## Glycine max GLYMA_15G087200 (PdxS/SNZ N-terminal domain-containing protein) [I1MEW6]

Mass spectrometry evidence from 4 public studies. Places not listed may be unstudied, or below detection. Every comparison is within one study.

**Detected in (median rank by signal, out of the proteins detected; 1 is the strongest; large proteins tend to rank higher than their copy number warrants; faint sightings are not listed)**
• leaf; #870 of 4500 (2 studies, 560 to 1200)
• root; #1300 of 5500 (1 study)
• radicle; #1200 of 3100 (1 study)

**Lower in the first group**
• flooding (2 days) vs non-flooded, in wild type, in roots including hypocotyl of 4-day-old soybean seedlings, cultivar Enrei: 1.6x (n=3)